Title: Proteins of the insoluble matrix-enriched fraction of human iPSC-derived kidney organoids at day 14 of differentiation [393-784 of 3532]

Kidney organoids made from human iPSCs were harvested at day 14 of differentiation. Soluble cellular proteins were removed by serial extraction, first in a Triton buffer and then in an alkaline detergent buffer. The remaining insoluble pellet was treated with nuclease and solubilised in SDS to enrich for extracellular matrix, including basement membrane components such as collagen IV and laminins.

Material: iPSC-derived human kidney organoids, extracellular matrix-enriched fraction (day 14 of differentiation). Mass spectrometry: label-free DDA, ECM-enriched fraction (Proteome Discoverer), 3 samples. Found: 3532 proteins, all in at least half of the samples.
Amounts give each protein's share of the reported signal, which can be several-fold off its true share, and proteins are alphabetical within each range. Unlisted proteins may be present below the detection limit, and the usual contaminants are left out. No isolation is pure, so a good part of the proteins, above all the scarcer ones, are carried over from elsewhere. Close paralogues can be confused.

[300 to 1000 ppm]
* ACIN1
* ALYREF
* APMAP
* COL4A2
* COL6A2
* COPB2
* CRABP1
* CTSB
* DEK
* DSP
* ECHS1
* EIF3A
* ERLIN2
* EZR
* G3BP1
* HNRNPH2
* LTBP1
* NDUFA9
* NDUFB4
* NDUFS6
* NDUFV1
* NID1
* PARK7
* PRMT1
* PSMD1
* PSMD11
* PSMD2
* RBBP7
* RPL31
* RPL34
* RPS27
* SAFB
* SDHA
* SNRNP70
* SNU13
* TGFBI
* TOP2A

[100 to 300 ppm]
* hCG20693, isoform CRA_a (A0A024R9T5)
* glucose-6-phosphate isomerase (A0A0A0MTS2)
* AARS1
* ACADM
* ACAT2
* ACSL3
* ACTN1
* ACTR1A
* ACTR2
* ACTR3
* ADD1
* ADNP
* AHNAK
* AIFM1
* AKR1A1
* ALDH18A1
* ALDH4A1
* ALDH9A1
* ANP32A
* ANXA4
* AP2A1
* AP2B1
* AP2M1
* APEX1
* API5
* ARCN1
* ARF4
* ARHGDIA
* ARPC2
* ARPC4
* ATAD3A
* ATP5PB
* BLOC1S5-TXNDC5
* BUB3
* C1QTNF4
* CAND1
* CAPZA1
* CAT
* CBR1
* CBX1
* CCAR2
* CDC42
* CELF1
* CHCHD3
* CHD1
* CIRBP
* CISD1
* CKB
* CLU
* CNBP
* CNDP2
* COL18A1
* COL4A1
* COPB1
* COPG1
* CORO1B
* COX4I1
* CPT2
* CRABP2
* CRISPLD1
* CSE1L
* CSNK2A1
* CSTB
* CTNNA1
* CTNNB1
* CTNND1
* CTSC
* CTSD
* CYB5R3
* CYC1
* CYCS
* DAZAP1
* DDAH2
* DDX21
* DDX46
* DDX6
* DECR1
* DHCR7
* DKC1
* DLAT
* DLST
* DNAJA1
* DNM2
* DNMT3A
* DPP4
* DPYSL3
* DSTN
* ECH1
* ECI2
* EEF1D
* EGFL7
* EIF2S1
* EIF2S3
* EIF3B
* EIF3C
* EIF3D
* EIF3E
* EIF3I
* EIF3L
* EIF4G1
* EPHX1
* EPRS1
* ETFA
* EWSR1
* FABP5
* FBN1
* FGFR2
* FH
* FKBP1A
* FKBP3
* FKBP4
* FLNC
* FREM1
* FREM2
* G6PD
* GART
* GBF1
* GCN1L1
* GLG1
* GLYR1
* GNB2
* GOT1
* GRHPR
* GSTM2
* H2AC21
* HACD3
* HADH
* HCFC1
* HDGF
* HDLBP
* HEATR1
* HINT1
* HMGB3
* HSD17B12
* HSDL2
* HSPB1
* HTRA1
* HUWE1
* IARS
* IARS2
* IDH1
* IGF2R
* IPO5
* IQGAP1
* ITGB1
* Probable ATP-dependent RNA helicase DDX41 (J3KNN5)
* KIF5B
* LAMA1
* LAMA5
* LAMB1
* LAMB2
* LAMP1
* LARS1
* LDHA
* LGALS1
* LIN28A
* LMAN1
* LONP1
* LRP1
* LRP2
* LUC7L2
* MAB21L2
* MAGOH
* MAPK1
* MARS1
* MCM2
* MCM6
* MDN1
* MFAP2
* MFGE8
* MOGS
* MSH2
* MSH6
* MTCH2
* MYBBP1A
* MYEF2
* MYL12B
* MYL6
* MYO1B
* MYO6
* NAP1L1
* NAP1L4
* NARS1
* NASP
* NCOA5
* NDUFA10
* NDUFA13
* NDUFB10
* NDUFS2
* NHERF2
* NID2
* NPEPPS
* NUCKS1
* NUDT21
* NUP93
* OAT
* OCIAD2
* OGDH
* PABPC4
* PABPN1
* PAFAH1B1
* PAICS
* PCK2
* PCMT1
* PCNA
* PCYOX1
* PDCD11
* PDCD6IP
* PDLIM5
* PDS5B
* PFKL
* PFN2
* PGRMC1
* PHIP
* PLCG1
* PNN
* PNP
* POGZ
* POLR2A
* POLR2B
* PPIL1
* PRDX5
* PRKRA
* PRMT5
* PSAT1
* PSMA1
* PSMA3
* PSMA4
* PSMA6
* PSMA7
* PSMB1
* PSMB5
* PSMB6
* PSMC2
* PSMC3
* PSMC4
* PSMC5
* PSMC6
* PSMD12
* PSMD3
* PSMD6
* PSMD7
* PTGR1
* QPRT
* RAB13
* RAB2A
* RAB5C
* RAD50
* RANBP1
* RANBP2
* RANGAP1
* RARS1
* RBM3
* RBM39
* RBM4
* RBP1
* RCN1
* RNPS1
* RO60
* RPL28
* RPL29
* RPL36
* RPL37A
* RPS10
* RPS15
* RPS21
* RPS24
* RPS28
* RPS29
* RRBP1
* RSL1D1
* RTN4
* RUVBL1
* RUVBL2
* SAMM50
* SAP18
* SARS
* SART3
* SCARB2
* SCP2
* SEC22B
* SEC31A
* SEC61A1
* SEPT7
* SEPT9
* SF1
* SF3A1
* SF3A2
* SF3A3
* SFXN1
* SLC16A1
* SLC25A11
* SLC25A6
* SLC3A2
* SMARCA4
* SMARCC2
* SMU1
* SNRNP40
* SNRPA
* SNRPD1
* SNRPE
* SNW1
* SNX2
* SOD1
* SOD2
* SPON1
* SQOR
* SRP14
* SRP9
* SRRT
* SSB
* SSBP1
* ST13
* STIP1
* SUCLA2
* SUCLG1
* SUCLG2
* SUGP2
* SULF2
* TAF15
* TBL3
* TCERG1
* TECR
* TFAM
* TNPO1
* TOMM40
* TOMM70
* TP53BP1
* TPP1
* TPR
* TPT1
* TST
* TUBA1C
* TUBB2B
* TUBB3
* TXNL1
* U2AF1
* U2AF2
* UBA2
* UCHL1
* UGDH
* UHRF1
* UQCRQ
* USP5
* VARS
* VAT1
* VCAN
* VCL
* VPS35
* WNT5B
* XPO1
* YWHAG
* ZNF326
* ZNF512
* ZZEF1